MYLIP E3 ubiquitin-protein ligase MYLIP, Homo sapiens [Q8WY64]

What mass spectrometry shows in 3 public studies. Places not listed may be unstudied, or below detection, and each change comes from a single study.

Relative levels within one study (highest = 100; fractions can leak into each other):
CCRF-SB cells 100, HPB-ALL cells 92, PEER cells 90, COG-LL-356h cells 88, down to COG-LL-394h cells 35

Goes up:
elesclomol with CuCl2 vs vehicle (DMSO) — human HT-1080 fibrosarcoma cells — 11x (n=3)

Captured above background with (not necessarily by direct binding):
673A-Ald probe pull-down vs DMSO no-probe control — streptavidin pull-downs from human cells with doxycycline-induced NRAS Q61R expression after 14 days of senescence induction — quantified only in 673A-Ald probe (n=4)